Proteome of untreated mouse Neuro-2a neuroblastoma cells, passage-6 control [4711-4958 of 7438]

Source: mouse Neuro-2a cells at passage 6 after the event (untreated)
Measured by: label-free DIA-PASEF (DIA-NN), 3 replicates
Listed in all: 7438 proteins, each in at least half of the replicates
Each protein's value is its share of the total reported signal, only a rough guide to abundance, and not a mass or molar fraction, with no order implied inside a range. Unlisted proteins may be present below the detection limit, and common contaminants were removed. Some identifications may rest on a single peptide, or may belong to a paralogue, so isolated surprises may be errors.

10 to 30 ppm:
0610012G03Rik
Abhd14a
Abl2
Acad11
Acap2
Actr1b
Adam19
Adnp2
Adprs
Aftph
Agpat2
Anapc2
Anxa4
Ap1s1
Arfgap3
Arhgap17
Arhgap22
Arhgap5
Arid5b
Ascc3
Atf7
Auts2
Bad
Bag5
Bahd1
Bin2
Borcs8
Calcrl
Capn1
Casc3
Casp7
Casz1
Cbl
Ccdc106
Cdc123
Cdk7
Celsr3
Cenpo
Cenps
Cenpt
Cep57
Cfap410
Chd3
Chic2
Ciao2a
Clasrp
Cnot6l
Cog3
Cox16
Ctdp1
Cxxc1
Daglb
Dctd
Dgki
Dhx16
Dis3
Dnajb14
Dnmt1
Dph5
Dtl
Ecm1
Efr3a
Eif2ak3
Eif3m
Eif4a2
Eif4g3
Emsy
Erc2
Ero1b
Exoc4
Extl2
F3
Fam185a
Fancd2
Fbxo38
Fkbp15
Flvcr1
Fn3krp
Foxred2
Frs2
Fubp3
Gdf15
Gipc2
Gmpr2
Golm1
Gpc1
Gtf2h2
Hacd2
Haus1
Hnf1b/Hmbox1/Hnf1a
Hsdl2
Ice2
Id1
Igfbp7
Ing1
Inpp5a
Irf3
Irgm1
Itga2
Kdm2a
Klhdc4
Lats1
Lcorl
Lgals8
Lpgat1
Lrig2/Lrig3
Ly75
Lyrm2
Mapre3
Marchf6
Mcm10
Mcts2/Mcts1
Mdm1
Mdp1
Med11
Med21
Med23
Meis1/Meis3/Meis2
Metap2
Mgrn1
Mical1
Mms19
Mocs2
Morc3
Mpdu1
Mreg
Msantd3
Mtfp1
Mtfr2
Mtnd5
Mycbp2
Ncoa6
Nek3
Nelfcd
Nemf
Net1
Nhlrc2
Nom1
Nr2c1
Nubp2
Nxn
Oxsm
Pcgf6
Pdzd11
Pex2
Pex6
Plcg1
Plekha2
Plekha6
Pnpo
Podxl
Pola2
Pold2
Pole2
Polq
Polr3a
Polr3e
Ppfia2
Ppp6r3
Prc1
Psen1/Psen2
Ptgr3
Pttg1
Pus7l
Pusl1
Q8C5K5 (Uncharacterized protein CXorf38 homolog)
Q9CWU4 (UPF0690 protein C1orf52 homolog)
Raf1
Rasal2
Rb1cc1
Rbis
Rft1
Rhbdf1
Ric8b/Ric8a
Rimoc1
Ring1
Ripor1
Rmdn1
Rmnd1
Rmnd5a
Rnf114
Rnf187
Rpgrip1l
Rrm2
Rspry1
Samd4b
Scrn2
Selenbp2/Selenbp1
Setd1a
Sgo1
Sgtb
Shprh
Sike1
Sin3b
Slc16a10
Slc25a39
Slc36a1
Smad2
Snw1
Sp1
St3gal5
Stard13
Stim2
Sting1
Suox
Taf8
Taok3
Tasor
Tbp/Tbpl2
Tjp2
Tmem150c
Tmem68
Tmlhe
Tmtc4
Tor2a
Trappc5
Trappc8
Trerf1
Trim59
Tstd3
Tuba8
Tubgcp3
Uaca
Ube2g1
Ubn2
Ubr2
Ubr7
Unc80
Vars2
Vcpkmt
Vipas39
Vrk3
Vsig10
Wwtr1
Zbtb14
Zc3h7a
Zcchc9
Zfand6
Zfp384
Zfp646
Zhx3
Zmat3
Znf106
Znf385a
Znf608
Znf771
Znf865
Zswim8